# fumarate hydratase (Fum2) in Drosophila melanogaster [Q9W3X5]

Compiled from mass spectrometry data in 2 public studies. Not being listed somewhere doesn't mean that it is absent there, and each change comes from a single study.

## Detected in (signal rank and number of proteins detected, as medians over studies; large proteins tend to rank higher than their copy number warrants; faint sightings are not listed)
- testis	rank 230 of 5700 (1 study)
- larva	rank 910 of 5000 (1 study)
- prepupa	rank 1700 of 6900 (1 study)